Septin-1 (Septin1) in Drosophila melanogaster [P42207]

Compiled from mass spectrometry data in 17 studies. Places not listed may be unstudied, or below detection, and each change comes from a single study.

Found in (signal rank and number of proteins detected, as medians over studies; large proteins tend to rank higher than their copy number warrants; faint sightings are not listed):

- S2R+ cells  no. 650 of 4200 (1 study)
- S2 cells  no. 440 of 1400 (1 study)
- S2 cells (Drosophila melanogaster with Cricket paralysis virus)  no. 470 of 1400 (1 study)
- testis  no. 1400 of 5700 (1 study)
- embryo  no. 780 of 1600 (1 study)
- preblastoderm embryo extract  no. 1300 of 2500 (1 study)
- prepupa  no. 2400 of 6900 (1 study)
- head  no. 2600 of 5300 (3 studies, 2400 to 3100)
- larva  no. 2700 of 5100 (2 studies, 2300 to 3000)
- whole body  no. 2700 of 4900 (2 studies, 2000 to 3400)

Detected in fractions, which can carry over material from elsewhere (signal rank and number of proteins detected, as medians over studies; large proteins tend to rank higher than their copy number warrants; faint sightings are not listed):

- L2-4 cells, soluble nuclear extract  no. 240 of 3800 (1 study)
- ovarian somatic cells, chromatin  no. 110 of 690 (1 study)
- L2-4 cells, chromatin  no. 360 of 3400 (1 study)
- embryo, nucleus  no. 410 of 3600 (1 study)
- L2-4 cells, cytoplasm  no. 680 of 3300 (1 study)
- L2-4 cells, membranes  no. 800 of 3900 (1 study)

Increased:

- P. entomophila infection (16 h) vs uninfected, in dissected guts of adult female Drosophila melanogaster: 2.5-fold (n=5)
- salm knockdown vs wild type, in indirect flight muscles of adult Drosophila melanogaster: 3-fold (n=2)
- 0 h RPF vs -4 h RPF, in midguts of w1118 Drosophila melanogaster animals: 1.6-fold (n=4)